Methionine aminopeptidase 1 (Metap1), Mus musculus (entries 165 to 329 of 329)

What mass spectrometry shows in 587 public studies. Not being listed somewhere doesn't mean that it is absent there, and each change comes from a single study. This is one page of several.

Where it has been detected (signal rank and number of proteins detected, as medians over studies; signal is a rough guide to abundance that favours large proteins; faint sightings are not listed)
  testis: rank 2200 of 5500 (8 studies, middle half 1700 to 2400)
  astrocytes: rank 2400 of 6800 (2 studies, 1500 to 3400)
  primary hepatocytes: rank 2100 of 4900 (2 studies, 1500 to 2700)
  bone marrow-derived dendritic cells (Mus musculus with Murine coronavirus): rank 1500 of 2600 (1 study)
  calvarial osteoblasts: rank 2100 of 4800 (1 study)
  KP-1 cells: rank 1800 of 3600 (1 study)
  prostate: rank 1700 of 3100 (2 studies, 1600 to 1700)
  MH22a cells: rank 2400 of 6300 (1 study)
  right atrium: rank 2300 of 5500 (2 studies, 2200 to 2300)
  cecal submucosal edema: rank 1400 of 2100 (1 study)
  embryo: rank 2200 of 5400 (2 studies, 1200 to 3300)
  left atrium: rank 2200 of 5300 (2 studies, 2100 to 2400)
  preosteoclasts: rank 2300 of 5600 (1 study)
  lung neutrophils: rank 2000 of 4200 (1 study)
  C2C12 myotubes: rank 1900 of 3700 (4 studies, 1200 to 2500)
  proximal colon: rank 2400 of 5900 (1 study)
  ovary: rank 2600 of 6900 (2 studies, 2100 to 3100)
  muscle stem cells: rank 2400 of 5800 (2 studies, 1600 to 3200)
  bone marrow monocytes: rank 2000 of 4100 (1 study)
  Hoxb8 progenitor cells: rank 2200 of 4800 (1 study)
  gonadal white adipocytes: rank 2800 of 7600 (1 study)
  lung: rank 2600 of 6800 (10 studies, middle half 2200 to 3300)
  KPK cells: rank 1900 of 3700 (1 study)
  peripheral nerve: rank 1700 of 2900 (1 study)
  spinal cord macrophages: rank 2900 of 8400 (1 study)
  spleen B cells: rank 2500 of 5900 (2 studies, 2200 to 2800)
  submandibular gland: rank 2000 of 3900 (1 study)
  small intestine epithelium: rank 2100 of 4200 (2 studies, 1900 to 2400)
  glomeruli: rank 3200 of 9700 (1 study)
  right ventricle: rank 2300 of 4900 (3 studies, 1900 to 2500)
  NSC-34 cells: rank 2600 of 6300 (1 study)
  granulosa cells: rank 1900 of 3200 (1 study)
  epididymal white adipose tissue: rank 2300 of 4800 (5 studies, 1400 to 3100)
  cortico-hippocampal neurons: rank 2100 of 3800 (1 study)
  left ventricle: rank 2300 of 4800 (5 studies, 1500 to 3000)
  osteoclasts: rank 2000 of 3400 (1 study)
  peritoneal macrophages: rank 2800 of 6800 (1 study)
  naive CD8+ T cells: rank 2400 of 4700 (2 studies, 1900 to 2800)
  marginal zone B cells: rank 2400 of 4900 (1 study)
  pancreatic islets: rank 2700 of 5900 (5 studies, 1400 to 4600)
  splenic marginal zone B cells: rank 2400 of 4900 (1 study)
  natural killer cells: rank 2400 of 4600 (2 studies, 1800 to 3000)
  Hoxb8-derived neutrophils: rank 2200 of 3900 (1 study)
  brown adipose tissue: rank 2600 of 5300 (6 studies, 810 to 2800)
  striatum: rank 2800 of 6500 (5 studies, 1400 to 4600)
  cerebral cortex: rank 2900 of 6600 (9 studies, middle half 2700 to 4000)
  spinal cord neural stem cells: rank 2600 of 5400 (1 study)
  nucleus pulposus: rank 2300 of 4300 (1 study)
  hematopoietic progenitor cells: rank 2900 of 6600 (1 study)
  sciatic nerve: rank 3100 of 7000 (3 studies, 2900 to 3200)
  N9 microglia: rank 2900 of 6300 (1 study)
  hepatoma cells: rank 3400 of 8600 (1 study)
  thalamus: rank 3400 of 8800 (1 study)
  pelvis: rank 2900 of 6100 (1 study)
  peritoneal mast cells: rank 2500 of 4700 (1 study)
  cortical cultures (Mus musculus with Human alphaherpesvirus 1): rank 2400 of 4100 (1 study)
  subcutaneous white adipose tissue: rank 2900 of 6100 (3 studies, 1700 to 3800)
  neuroblastoma tumor: rank 3400 of 8200 (2 studies, 2700 to 4100)
  sublingual gland: rank 2400 of 3900 (1 study)
  kidney tubules: rank 3000 of 6100 (2 studies, 2900 to 3000)
  spinal cord stem cell cultures: rank 2700 of 4900 (1 study)
  retina: rank 2900 of 5900 (6 studies, 2400 to 3900)
  prefrontal cortex: rank 3000 of 6200 (3 studies, 2600 to 3300)
  full-grown oocytes: rank 2400 of 3800 (2 studies, 1900 to 2900)
  cortical cultures: rank 2500 of 4200 (1 study)
  adipose tissue: rank 3100 of 6500 (1 study)
  femur: rank 3000 of 6200 (1 study)
  hippocampus: rank 2700 of 4900 (26 studies, middle half 2300 to 3100)
  brain: rank 3000 of 6000 (28 studies, middle half 2100 to 3700)
  cortical astrocytes: rank 3200 of 6500 (1 study)
  cardiomyocytes: rank 3000 of 5800 (2 studies, 2200 to 3800)
  nucleus accumbens: rank 2900 of 5400 (1 study)
  forearm bone: rank 3200 of 6400 (1 study)
  cortex: rank 2900 of 5400 (2 studies, 2700 to 3200)
  late 2-cell embryo: rank 2900 of 5200 (2 studies, 2500 to 3300)
  late 1-cell embryo: rank 2900 of 5200 (2 studies, 2400 to 3400)
  microglia: rank 3200 of 6100 (8 studies, middle half 2500 to 3400)
  peritoneal exudate cells: rank 2800 of 4700 (1 study)
  cultured hippocampal neurons: rank 2700 of 4400 (1 study)
  liver-recruited macrophages: rank 2800 of 4600 (1 study)
  glomerular endothelial cells: rank 2600 of 4000 (1 study)
  aorta: rank 2800 of 4600 (2 studies, 2800 to 2900)
  mast cells: rank 3400 of 6600 (1 study)
  tendon: rank 2500 of 3600 (1 study)
  thoracic aorta: rank 3800 of 7900 (1 study)
  liver endothelial cells: rank 2700 of 4100 (1 study)
  MII oocytes: rank 3100 of 5200 (2 studies, 2900 to 3300)
  neural retina: rank 3400 of 6200 (2 studies, 3200 to 3500)
  cerebellum: rank 3600 of 6700 (4 studies, 2300 to 4600)
  mini-oocytes: rank 3500 of 6000 (1 study)
  cortical GFP-negative cells: rank 3100 of 4700 (1 study)
  liver sinusoidal endothelial cells: rank 4100 of 6500 (1 study)
  forebrain: rank 4600 of 7600 (1 study)

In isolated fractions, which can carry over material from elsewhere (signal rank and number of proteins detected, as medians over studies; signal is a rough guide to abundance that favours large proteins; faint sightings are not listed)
  J774 macrophages, light membranes: rank 150 of 3100 (1 study)
  iKras PDAC cells, RNA-bound proteins (OOPS interface): rank 340 of 2200 (1 study)
  embryonic fibroblasts, chromatin gradient fraction 4: rank 420 of 1900 (1 study)
  liver, pericentric heterochromatin: rank 450 of 2100 (1 study)
  liver, nuclear extract: rank 940 of 6500 (1 study)
  embryonic stem cells, nuclear extract: rank 640 of 2700 (1 study)
  kidney, nuclear extract: rank 1100 of 7200 (1 study)
  skeletal muscle, soluble fraction: rank 710 of 3100 (1 study)
  liver, nucleus: rank 720 of 2800 (1 study)
  embryonic stem cells, cytosol: rank 940 of 3300 (1 study)
  C2C12 cells, nucleus: rank 1300 of 5800 (1 study)
  mesothelial cells, cytosol: rank 1100 of 4200 (1 study)
  embryonic stem cells, chromatin: rank 1300 of 6100 (2 studies, 500 to 2200)
  cerebral cortex, cytosol: rank 1600 of 8200 (1 study)
  hippocampus, cytosol: rank 1600 of 7800 (1 study)
  embryonic stem cells, nucleus: rank 1600 of 6700 (1 study)
  lung, nuclear extract: rank 1700 of 7400 (1 study)
  heart left ventricle, soluble fraction: rank 1500 of 5500 (1 study)
  C2C12 cells, cytoplasm: rank 1800 of 6900 (1 study)
  liver, cytoplasm: rank 1900 of 6600 (1 study)
  bone marrow, cytoplasm: rank 2100 of 7300 (1 study)

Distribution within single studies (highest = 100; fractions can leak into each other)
  liver 100, kidney 76, brain 53
  blastocyst 100, morula 45, 8-cell embryo 43, MII oocytes 23, down to late 1-cell embryo 22
  BV-2 cells 100, cultured microglia 35, microglia 21
  liver 100, kidney 82, brain 53
  small intestine 100, skeletal muscle 87, large intestine 61, kidney 51, down to lung 26
  dorsal root ganglion 100, paw skin 88, sciatic nerve 43, dorsal spinal cord 42
  fractions of 4T1 cells: small extracellular vesicles 100, blebbisomes 99, large extracellular vesicles 87, motile vesicles 46, down to 2800 g pellet 40

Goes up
  8-cell embryo vs 4-cell embryo [mouse oocytes and preimplantation embryos]: 1.8× (n=3)
  LPS + IL-4 stimulation vs naive [primary B cells from mouse lymph nodes, activated in culture]: 2.6× (n=3)
  activated vs naive [primary B cells from mouse lymph nodes]: 2.9× (n=3)
  LPS and IL-4 (24 h) vs naive [CD19+ B cells sorted from lymph nodes of adult C57BL/6 mice]: 2.2× (n=3)
  anti-CD40 (40 h) vs naive [B cells purified from lymph nodes of adult C57BL/6 mice]: 2× (n=3)
  anti-CD40 + IL-4 (40 h) vs naive [B cells purified from lymph nodes of adult C57BL/6 mice]: 2.4× (n=3)
  anti-IgM (40 h) vs naive [B cells purified from lymph nodes of adult C57BL/6 mice]: 4× (n=3)
  anti-IgM + anti-CD40 (40 h) vs naive [B cells purified from lymph nodes of adult C57BL/6 mice]: 3.7× (n=3); this study has 2 more such comparisons
  blastocyst vs full-grown oocyte [blastocysts from C57BL/6J female x PWK/PhJ male mice, cultured in vitro from 8-cell embryos vs full-grown oocytes of C57BL/6J female mice]: 6.7× (n=2)
  CD3/CD28 stimulation for 48 h vs not stimulated, Foxk1 knockout [CD8+ T cells from wild-type mice]: 2.5× (n=4)
  day 3 vs day 0 of reprogramming, wild-type [mouse embryonic fibroblasts and early iPSC colonies during reprogramming with Yamanaka factors]: 1.8× (n=3)
  day 3 vs day 0 of reprogramming, CYLD-deficient [mouse embryonic fibroblasts and early iPSC colonies during reprogramming with Yamanaka factors]: 1.6× (n=3)
  heterozygous Chchd10 mutant knock-in vs wild type [heart tissue of mice]: 1.3× (n=4)
  Pam3CSK4 (100 ng/mL, 6 h) vs untreated [immortalized bone-marrow-derived macrophages from mice]: 2.4× (n=3)
  Pam3CSK4 priming then transfected lipid IVa vs untreated [immortalized bone-marrow-derived macrophages from mice]: 1.7× (n=3)
  high-fat diet-induced obesity vs chow-fed control [inguinal white adipose tissue of adult male C57BL/6J mice]: 1.5× (n=5)
  postnatal day 1 vs embryonic day 15.5, wild type [whole lenses of postnatal day 1 C57BL/6J mice vs whole lenses of embryonic day 15.5 C57BL/6J mice]: 1.6× (n=3)
  bleomycin vs saline, in Vcan heterozygous mice [lung tissue of mice]: 2× (n=3)
  24 h activation with anti-CD3/CD28 vs resting, young mice [naive CD4+ T cells purified from spleens of mice]: 3.2× (n=3)
  valinomycin vs vehicle [mouse NIH-3T3 fibroblasts]: 1.5× (n=3)
  24 h 2D culture of primary hepatocytes vs whole liver [primary hepatocytes isolated from liver of adult male C57BL/6NTac mice and 2D-cultured vs liver of adult male C57BL/6NTac mice]: 1.7× (n=8)
  cold (5 °C) vs thermoneutral (30 °C), 3 weeks [subcutaneous white adipose tissue of male C57BL/6J mice]: 1.6× (n=5)

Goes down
  4 weeks vs 1 week of age [brain of C57BL/6J mice]: 2.4× (n=9)
  Coxiella burnetii infection vs uninfected [extracellular vesicles from J774 mouse macrophage cultures]: 1.5×
  K6W-Ub transgenic vs wild type, at postnatal day 1 [whole lenses of postnatal day 1 C57BL/6J mice]: 1.5× (n=3)
  monocytic MDSC vs TAM [purified monocytic myeloid-derived suppressor cells differentiated ex vivo from bone marrow of C57BL/6 mice vs ex vivo differentiated bone marrow-derived myeloid cells of C57BL/6 mice cultured in B16F0-MCSF conditioned medium]: 4.1× (n=3)

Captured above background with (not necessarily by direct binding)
  TUBA4A pull-down vs GFP alone [affinity pull-downs from cultured mouse cells]: 2.5× (n=8)
  HRP-coated E. coli phagosome labeling vs unlabeled E. coli control [phagosome lumen proximity-labeling pull-downs from immortalized mouse bone marrow-derived macrophages]: quantified only in HRP E. coli (n=3)
  EED pull-down from wild-type vs Eed knockout cells [anti-EED pull-downs from mouse trophoblast stem cells]: 3× (n=3)

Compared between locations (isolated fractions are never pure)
  MoVes vs small EVs [extracellular vesicles from mouse 4T1 breast cancer cells]: 1.9× lower (n=3)
  MoVes vs large EVs [extracellular vesicles from mouse 4T1 breast cancer cells]: 2.2× lower (n=3)
  brain capillary fraction vs whole brain lysate [Mus musculus]: 2.3× lower (n=4)
  dorsal spinal cord vs dorsal root ganglia [Mus musculus]: 2.2× lower (n=6)
  kidney vs brain [Mus musculus]: 1.4× higher (n=2)
  kidney vs brain [Mus musculus]: 1.5× higher (n=2)
  liver vs brain [Mus musculus]: 1.9× higher (n=2)
  lung vs liver, ZT7 [Mus musculus nuclear extract]: 2.1× lower (n=3)
  lung vs liver, ZT10 [Mus musculus nuclear extract]: 2.2× lower (n=3)
  nucleus vs whole cell input [mouse neural stem cells]: 1.9× higher (n=4)
  TIS vs parental cell lysate [Mus musculus T-cell blasts]: 4.5× lower (n=3)
  exosomes vs parental cell lysate [Mus musculus T-cell blasts]: 3.4× lower (n=3)
  TIS vs parental cell lysate [Mus musculus T-cell blasts]: 3.8× lower (n=3)
  exosomes vs parental cell lysate [Mus musculus T-cell blasts]: 4× lower (n=3)